Title: GPI-anchor transamidase component PIGS (PIGS), Bos taurus

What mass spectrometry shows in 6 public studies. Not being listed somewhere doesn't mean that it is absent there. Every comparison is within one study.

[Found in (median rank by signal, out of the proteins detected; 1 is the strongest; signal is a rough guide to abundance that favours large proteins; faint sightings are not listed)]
• embryo — #1100 of 1700 (1 study)
• testis — #1800 of 4400 (1 study)
• arcuate nucleus — #2400 of 4300 (1 study)
• anterior pituitary — #2300 of 3800 (1 study)
• granulosa cells — #2700 of 4100 (1 study)
• kidney — #3300 of 5200 (1 study)